# site-specific DNA-methyltransferase (adenine-specific) (hsdM) in Staphylococcus aureus

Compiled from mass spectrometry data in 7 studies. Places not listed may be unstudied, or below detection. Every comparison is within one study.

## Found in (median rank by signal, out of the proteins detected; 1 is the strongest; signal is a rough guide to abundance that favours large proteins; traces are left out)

- cultured cells  #500 of 1400 (7 studies, 330 to 850)

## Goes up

- Staphylococcus aureus JE2 (MRSA) cultures grown on agar; growth on bovine serum vs growth on BHI: 1.7x (n=5)

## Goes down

- secreted proteins from Staphylococcus aureus USA300 LAC cultures grown in TSB; 16 h vs 3 h of growth: 3.1x (n=4)